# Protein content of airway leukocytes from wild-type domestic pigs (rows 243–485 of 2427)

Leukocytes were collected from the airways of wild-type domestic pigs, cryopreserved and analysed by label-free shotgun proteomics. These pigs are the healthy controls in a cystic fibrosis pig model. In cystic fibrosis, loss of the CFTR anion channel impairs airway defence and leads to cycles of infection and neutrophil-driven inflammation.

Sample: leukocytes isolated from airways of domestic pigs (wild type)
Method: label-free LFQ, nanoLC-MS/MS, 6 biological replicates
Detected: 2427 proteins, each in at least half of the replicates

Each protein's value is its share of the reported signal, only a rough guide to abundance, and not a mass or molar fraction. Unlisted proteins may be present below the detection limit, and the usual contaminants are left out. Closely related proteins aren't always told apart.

| rank | gene | name | amount (%) |
| --- | --- | --- | --- |
| 243 | GMFG | glia maturation factor gamma isoform X1 | 0.055 |
| 244 | YWHAG | 14-3-3 protein gamma | 0.055 |
| 245 | ARPC3 | actin-related protein 2/3 complex subunit 3 | 0.054 |
| 246 | RPS3A | 40S ribosomal protein S3a | 0.054 |
| 247 | SOD1 | Superoxide dismutase [Cu-Zn] | 0.053 |
| 248 | RCN3 | reticulocalbin-3 | 0.053 |
| 249 | NUMA1 | nuclear mitotic apparatus protein 1 isoform X1 | 0.053 |
| 250 | EHD2 | EH domain-containing protein 2 | 0.053 |
| 251 | MACROH2A1 | core histone macro-H2A.1 isoform X4 | 0.052 |
| 252 | AP1B1 | AP-1 complex subunit beta-1 isoform X4 | 0.052 |
| 253 | KPNB1 | importin subunit beta-1 | 0.052 |
| 254 | PLBD1 | phospholipase B-like 1 precursor | 0.052 |
| 255 | PCNP | PEST proteolytic signal-containing nuclear protein | 0.052 |
| 256 | ANXA11 | annexin A11 isoform X2 | 0.052 |
| 257 | LOC100158003 | tubulin alpha-1D chain | 0.052 |
| 258 | HDGF | hepatoma-derived growth factor isoform X2 | 0.052 |
| 259 | PA2G4 | proliferation-associated protein 2G4 isoform X1 | 0.052 |
| 260 | HNRNPUL2 | heterogeneous nuclear ribonucleoprotein U-like protein 2 | 0.052 |
| 261 | HCLS1 | hematopoietic lineage cell-specific protein | 0.051 |
| 262 | MAP4 | microtubule-associated protein 4 isoform X26 | 0.051 |
| 263 | SH3BGRL3 | SH3 domain-binding glutamic acid-rich-like protein 3 | 0.05 |
| 264 | SRSF1 | Serine/arginine-rich splicing factor 1 | 0.05 |
| 265 | CTSB | Cathepsin B | 0.05 |
| 266 | SEPTIN9 | septin-9 | 0.05 |
| 267 | GLRX | Glutaredoxin-1 | 0.049 |
| 268 | RAB11A | Ras-related protein Rab-11A | 0.049 |
| 269 | H2BC11 | histone H2B type 1-J | 0.049 |
| 270 | ADD3 | gamma-adducin isoform X2 | 0.049 |
| 271 | NPEPPS | puromycin-sensitive aminopeptidase | 0.048 |
| 272 | FABP5 | fatty acid-binding protein 5 | 0.048 |
| 273 | IDH1 | isocitrate dehydrogenase | 0.048 |
| 274 | GOT2 | Aspartate aminotransferase, mitochondrial | 0.048 |
| 275 | SEPTIN11 | septin-11 isoform X8 | 0.047 |
| 276 | HSPA9 | stress-70 protein, mitochondrial | 0.047 |
| 277 | CAPG | macrophage-capping protein | 0.047 |
| 278 | CD177 | CD177 antigen | 0.047 |
| 279 | ELAVL1 | ELAV-like protein 1 | 0.046 |
| 280 | CTSD | cathepsin D precursor | 0.046 |
| 281 | ARPC4 | actin-related protein 2/3 complex subunit 4 isoform X2 | 0.046 |
| 282 | S100A11 | Protein S100-A11 | 0.046 |
| 283 | ANP32A | acidic leucine-rich nuclear phosphoprotein 32 family member A | 0.046 |
| 284 | COPA | coatomer subunit alpha isoform X2 | 0.046 |
| 285 | PTPRC | receptor-type tyrosine-protein phosphatase C | 0.045 |
| 286 | COPB2 | coatomer subunit beta | 0.045 |
| 287 | RPS8 | 40S ribosomal protein S8 | 0.045 |
| 288 | PPP1CA | serine/threonine-protein phosphatase PP1-alpha catalytic subunit | 0.045 |
| 289 | RPL5 | 60S ribosomal protein L5 | 0.045 |
| 290 | ERH | enhancer of rudimentary homolog | 0.045 |
| 291 | PSMA1 | proteasome subunit alpha type-1 | 0.044 |
| 292 | DARS1 | aspartate--tRNA ligase, cytoplasmic isoform X1 | 0.044 |
| 293 | ARF1 | ADP-ribosylation factor 1 isoform X3 | 0.043 |
| 294 | CCT6A | T-complex protein 1 subunit zeta | 0.043 |
| 295 | CCT7 | T-complex protein 1 subunit eta | 0.043 |
| 296 | PAK2 | serine/threonine-protein kinase PAK 2 | 0.043 |
| 297 | HDLBP | vigilin | 0.043 |
| 298 | YWHAH | 14-3-3 protein eta | 0.043 |
| 299 | VASP | vasodilator-stimulated phosphoprotein isoform X3 | 0.043 |
| 300 | CAND1 | cullin-associated NEDD8-dissociated protein 1 | 0.043 |
| 301 | TPT1 | Translationally-controlled tumor protein | 0.043 |
| 302 | RPS20 | Small ribosomal subunit protein uS10 | 0.043 |
| 303 | PGM2 | phosphoglucomutase-2 | 0.042 |
| 304 | HNRNPDL | heterogeneous nuclear ribonucleoprotein D-like isoform X2 | 0.042 |
| 305 | HNRNPAB | heterogeneous nuclear ribonucleoprotein A/B | 0.042 |
| 306 | CES1 | Liver carboxylesterase | 0.042 |
| 307 | SUB1 | activated RNA polymerase II transcriptional coactivator p15 | 0.042 |
| 308 | HADHA | Trifunctional enzyme subunit alpha, mitochondrial | 0.042 |
| 309 | PCBP2 | poly(rC)-binding protein 2 isoform X3 | 0.042 |
| 310 | CAPNS1 | Calpain small subunit 1 | 0.042 |
| 311 | ILF2 | interleukin enhancer-binding factor 2 | 0.041 |
| 312 | FLNC | filamin-C isoform X6 | 0.041 |
| 313 | LOC100736951 | 15 kDa protein B-like | 0.041 |
| 314 | RAB7A | ras-related protein Rab-7a isoform X1 | 0.041 |
| 315 | HSPA4 | heat shock 70 kDa protein 4 | 0.041 |
| 316 | CCT4 | T-complex protein 1 subunit delta | 0.041 |
| 317 | SRSF3 | serine/arginine-rich splicing factor 3 | 0.041 |
| 318 | EPRS1 | bifunctional glutamate/proline--tRNA ligase isoform X2 | 0.041 |
| 319 | SEC31A | protein transport protein Sec31A isoform X26 | 0.041 |
| 320 | DBNL | drebrin-like protein isoform X2 | 0.04 |
| 321 | RPS2 | 40S ribosomal protein S2 | 0.04 |
| 322 | DDX3X | ATP-dependent RNA helicase DDX3X | 0.04 |
| 323 | SRI | sorcin isoform 2 | 0.04 |
| 324 | RPS4X | 40S ribosomal protein S4, X isoform | 0.04 |
| 325 | SRSF7 | serine/arginine-rich splicing factor 7 isoform X6 | 0.04 |
| 326 | SDHA | Succinate dehydrogenase [ubiquinone] flavoprotein subunit, mitochondrial | 0.039 |
| 327 | ZYX | zyxin | 0.039 |
| 328 | PTPN6 | tyrosine-protein phosphatase non-receptor type 6 isoform X2 | 0.039 |
| 329 | RHOG | rho-related GTP-binding protein RhoG isoform X1 | 0.039 |
| 330 | TMOD3 | tropomodulin-3 | 0.039 |
| 331 | SET | protein SET isoform X2 | 0.039 |
| 332 | PRDX4 | peroxiredoxin-4 isoform X1 | 0.039 |
| 333 | SRSF2 | Serine/arginine-rich splicing factor 2 | 0.039 |
| 334 | HK1 | hexokinase-1 | 0.039 |
| 335 | DDAH2 | N(G),N(G)-dimethylarginine dimethylaminohydrolase 2 | 0.038 |
| 336 | TUFM | elongation factor Tu, mitochondrial | 0.038 |
| 337 | HADH | Hydroxyacyl-coenzyme A dehydrogenase, mitochondrial | 0.038 |
| 338 | GRB2 | growth factor receptor-bound protein 2 | 0.038 |
| 339 | RPS11 | 40S ribosomal protein S11 | 0.038 |
| 340 | THY1 | thy-1 membrane glycoprotein isoform X1 | 0.038 |
| 341 | KRT8 | keratin, type II cytoskeletal 8 | 0.038 |
| 342 | GNB1 | guanine nucleotide-binding protein G(I)/G(S)/G(T) subunit beta-1 | 0.038 |
| 343 | VPS35 | vacuolar protein sorting-associated protein 35 | 0.038 |
| 344 | RPS19 | 40S ribosomal protein S19 isoform X2 | 0.037 |
| 345 | ARF4 | ADP-ribosylation factor 4 | 0.037 |
| 346 | RPL4 | 60S ribosomal protein L4 | 0.037 |
| 347 | KRT19 | keratin, type I cytoskeletal 19 | 0.037 |
| 348 | SUMO2/SUMO4 | Small ubiquitin-related modifier 2 | 0.037 |
| 349 | UGDH | UDP-glucose 6-dehydrogenase | 0.037 |
| 350 | RCC2 | protein RCC2 | 0.037 |
| 351 | RPL30 | 60S ribosomal protein L30 isoform X1 | 0.037 |
| 352 | PHB1 | prohibitin | 0.037 |
| 353 | RPL22 | Large ribosomal subunit protein eL22 | 0.037 |
| 354 | RPS21 | Small ribosomal subunit protein eS21 | 0.037 |
| 355 | RPL3 | Large ribosomal subunit protein uL3 | 0.037 |
| 356 | SF3B1 | splicing factor 3B subunit 1 isoform X1 | 0.037 |
| 357 | RPS7 | 40S ribosomal protein S7 | 0.037 |
| 358 | RPS16 | Small ribosomal subunit protein uS9 | 0.037 |
| 359 | RTCB | RNA-splicing ligase RtcB homolog | 0.037 |
| 360 | HP1BP3 | heterochromatin protein 1-binding protein 3 isoform X1 | 0.036 |
| 361 | ANXA7 | annexin A7 isoform X2 | 0.036 |
| 362 | PFKL | ATP-dependent 6-phosphofructokinase, liver type | 0.036 |
| 363 | ATP1A1 | Sodium/potassium-transporting ATPase subunit alpha-1 | 0.036 |
| 364 | TRIM28 | transcription intermediary factor 1-beta isoform X3 | 0.036 |
| 365 | ECHS1 | enoyl-CoA hydratase, mitochondrial | 0.036 |
| 366 | RBMX | RNA-binding motif protein, X chromosome isoform X1 | 0.035 |
| 367 | SF3B3 | splicing factor 3B subunit 3 | 0.035 |
| 368 | OGDH | 2-oxoglutarate dehydrogenase, mitochondrial isoform X3 | 0.035 |
| 369 | FUS | RNA-binding protein FUS isoform X1 | 0.035 |
| 370 | EIF3A | eukaryotic translation initiation factor 3 subunit A | 0.035 |
| 371 | MYO1C | unconventional myosin-Ic isoform X4 | 0.035 |
| 372 | SNX2 | sorting nexin-2 isoform X2 | 0.035 |
| 373 | COPB1 | Coatomer subunit beta | 0.035 |
| 374 | RBBP7 | histone-binding protein RBBP7 isoform X3 | 0.035 |
| 375 | RBM14 | RNA-binding protein 14 | 0.034 |
| 376 | PRPF19 | pre-mRNA-processing factor 19 | 0.034 |
| 377 | PMAP23 | Antibacterial peptide PMAP-23 | 0.034 |
| 378 | CNN2 | calponin-2 | 0.034 |
| 379 | RPS28 | Small ribosomal subunit protein eS28 | 0.034 |
| 380 | EFTUD2 | 116 kDa U5 small nuclear ribonucleoprotein component | 0.034 |
| 381 | UBE2N | ubiquitin-conjugating enzyme E2 N | 0.034 |
| 382 | MTA2 | metastasis-associated protein MTA2 isoform X1 | 0.034 |
| 383 | CORO1C | coronin-1C | 0.034 |
| 384 | PSMA6 | proteasome subunit alpha type-6 | 0.034 |
| 385 | RPS14 | 40S ribosomal protein S14 | 0.034 |
| 386 | MVP | major vault protein | 0.034 |
| 387 | CNDP2 | cytosolic non-specific dipeptidase isoform X1 | 0.033 |
| 388 | SPR | sepiapterin reductase | 0.033 |
| 389 | SRSF6 | serine/arginine-rich splicing factor 6 | 0.033 |
| 390 | PRKCSH | glucosidase 2 subunit beta isoform X1 | 0.033 |
| 391 | RPN2 | Dolichyl-diphosphooligosaccharide--protein glycosyltransferase subunit 2 | 0.033 |
| 392 | MTHFD1 | C-1-tetrahydrofolate synthase, cytoplasmic isoform X1 | 0.033 |
| 393 | CAPN2 | calpain-2 catalytic subunit | 0.033 |
| 394 | CSTB | cystatin-B | 0.033 |
| 395 | PTGES3 | prostaglandin E synthase 3 isoform X2 | 0.033 |
| 396 | SNRNP200 | U5 small nuclear ribonucleoprotein 200 kDa helicase isoform X1 | 0.033 |
| 397 | AP2A2 | AP-2 complex subunit alpha-2 isoform X1 | 0.033 |
| 398 | AP2B1 | AP-2 complex subunit beta isoform X2 | 0.033 |
| 399 | RAP1B | ras-related protein Rap-1b | 0.033 |
| 400 | PRDX5 | peroxiredoxin-5, mitochondrial | 0.033 |
| 401 | CBX3 | chromobox protein homolog 3 isoform X2 | 0.033 |
| 402 | SUCLG2 | succinate--CoA ligase | 0.033 |
| 403 | OSTF1 | Osteoclast-stimulating factor 1 | 0.033 |
| 404 | COPG1 | coatomer subunit gamma-1 | 0.032 |
| 405 | ALDOC | fructose-bisphosphate aldolase C isoform X1 | 0.032 |
| 406 | U2AF2 | splicing factor U2AF 65 kDa subunit | 0.032 |
| 407 | PSMA7 | proteasome subunit alpha type-7 | 0.032 |
| 408 | RANBP1 | ran-specific GTPase-activating protein | 0.032 |
| 409 | RPL23A | 60S ribosomal protein L23a | 0.032 |
| 410 | GDI1 | rab GDP dissociation inhibitor alpha isoform X2 | 0.032 |
| 411 | ANP32B | acidic leucine-rich nuclear phosphoprotein 32 family member B | 0.032 |
| 412 | FERMT3 | fermitin family homolog 3 | 0.032 |
| 413 | DDB1 | DNA damage-binding protein 1 | 0.032 |
| 414 | PSME1 | Proteasome activator complex subunit 1 | 0.032 |
| 415 | S100A6 | Protein S100-A6 | 0.031 |
| 416 | EIF4A3 | Eukaryotic initiation factor 4A-III | 0.031 |
| 417 | MAPRE1 | microtubule-associated protein RP/EB family member 1 isoform X1 | 0.031 |
| 418 | CANX | calnexin isoform X1 | 0.031 |
| 419 | STMN1 | Stathmin | 0.031 |
| 420 | RPS6 | 40S ribosomal protein S6 isoform X1 | 0.031 |
| 421 | ACLY | ATP-citrate synthase isoform X1 | 0.031 |
| 422 | RUVBL2 | ruvB-like 2 isoform X1 | 0.031 |
| 423 | RPL7A | 60S ribosomal protein L7a | 0.031 |
| 424 | LOC100512873 | antileukoproteinase | 0.031 |
| 425 | AKR1B1 | Aldo-keto reductase family 1 member B1 | 0.031 |
| 426 | RPS18 | Small ribosomal subunit protein uS13 | 0.031 |
| 427 | RPL10A | 60S ribosomal protein L10a isoform X1 | 0.03 |
| 428 | APMAP | adipocyte plasma membrane-associated protein | 0.03 |
| 429 | YBX1 | nuclease-sensitive element-binding protein 1 | 0.03 |
| 430 | HYOU1 | hypoxia up-regulated protein 1 isoform X7 | 0.03 |
| 431 | CLIC4 | chloride intracellular channel protein 4 | 0.03 |
| 432 | FKBP5 | peptidyl-prolyl cis-trans isomerase FKBP5 isoform X1 | 0.03 |
| 433 | RPS17 | Small ribosomal subunit protein eS17 | 0.03 |
| 434 | RAB1B | Ras-related protein Rab-1B | 0.03 |
| 435 | SNRPN | small nuclear ribonucleoprotein-associated protein N isoform X1 | 0.03 |
| 436 | ATP6V1A | V-type proton ATPase catalytic subunit A | 0.03 |
| 437 | TPPP3 | tubulin polymerization-promoting protein family member 3 | 0.029 |
| 438 | EIF4H | eukaryotic translation initiation factor 4H isoform 2 | 0.029 |
| 439 | DBI | Acyl-CoA-binding protein | 0.029 |
| 440 | THRAP3 | thyroid hormone receptor-associated protein 3 | 0.029 |
| 441 | PGM1 | phosphoglucomutase-1 isoform X2 | 0.029 |
| 442 | UGP2 | UTP--glucose-1-phosphate uridylyltransferase | 0.029 |
| 443 | FUBP1 | far upstream element-binding protein 1 isoform X15 | 0.029 |
| 444 | XPO5 | exportin-5 | 0.029 |
| 445 | RPS25 | 40S ribosomal protein S25 | 0.029 |
| 446 | CALU | calumenin isoform X1 | 0.029 |
| 447 | LOC100513346 | coronin-7 isoform X2 | 0.029 |
| 448 | CAPN1 | Calpain-1 catalytic subunit | 0.029 |
| 449 | RPL27 | Large ribosomal subunit protein eL27 | 0.029 |
| 450 | RUVBL1 | ruvB-like 1 isoform X1 | 0.029 |
| 451 | SQOR | sulfide:quinone oxidoreductase, mitochondrial isoform X1 | 0.028 |
| 452 | FASN | fatty acid synthase | 0.028 |
| 453 | MYO1F | unconventional myosin-If | 0.028 |
| 454 | CSRP1 | cysteine and glycine-rich protein 1 | 0.028 |
| 455 | ERP29 | endoplasmic reticulum resident protein 29 | 0.028 |
| 456 | FKBP10 | peptidyl-prolyl cis-trans isomerase FKBP10 precursor | 0.028 |
| 457 | A2M | alpha-2-macroglobulin isoform X2 | 0.028 |
| 458 | GLO1 | lactoylglutathione lyase | 0.028 |
| 459 | PDHB | pyruvate dehydrogenase E1 component subunit beta, mitochondrial | 0.028 |
| 460 | TNS1 | tensin-1 | 0.028 |
| 461 | CDC37 | hsp90 co-chaperone Cdc37 | 0.028 |
| 462 | ATP5PD | ATP synthase subunit d, mitochondrial | 0.028 |
| 463 | COX5A | cytochrome c oxidase subunit 5A, mitochondrial | 0.028 |
| 464 | SNU13 | NHP2-like protein 1 | 0.027 |
| 465 | TMED10 | transmembrane emp24 domain-containing protein 10 | 0.027 |
| 466 | TWF2 | twinfilin-2 | 0.027 |
| 467 | CORO1B | coronin-1B | 0.027 |
| 468 | PSMA4 | proteasome subunit alpha type-4 | 0.027 |
| 469 | HSD17B10 | 3-hydroxyacyl-CoA dehydrogenase type-2 isoform X1 | 0.027 |
| 470 | UQCRC1 | cytochrome b-c1 complex subunit 1, mitochondrial isoform X4 | 0.027 |
| 471 | SF3B2 | splicing factor 3B subunit 2 isoform X5 | 0.027 |
| 472 | EHD1 | EH domain-containing protein 1 | 0.027 |
| 473 | CDC42 | Cell division control protein 42 homolog | 0.027 |
| 474 | SF3A1 | splicing factor 3A subunit 1 | 0.027 |
| 475 | CAPZA2 | F-actin-capping protein subunit alpha-2 | 0.027 |
| 476 | PSMC4 | 26S protease regulatory subunit 6B | 0.027 |
| 477 | ARCN1 | coatomer subunit delta | 0.027 |
| 478 | ERP44 | endoplasmic reticulum resident protein 44 precursor | 0.027 |
| 479 | SMARCC2 | SWI/SNF complex subunit SMARCC2 isoform X11 | 0.027 |
| 480 | SARNP | SAP domain-containing ribonucleoprotein | 0.027 |
| 481 | XP_005660265.1 | tropomyosin beta chain isoform X3 | 0.027 |
| 482 | EIF2S3 | Eukaryotic translation initiation factor 2 subunit 3 | 0.026 |
| 483 | THBS1 | thrombospondin-1 precursor | 0.026 |
| 484 | VDAC1 | Non-selective voltage-gated ion channel VDAC1 | 0.026 |
| 485 | PSMA5 | proteasome subunit alpha type-5 | 0.026 |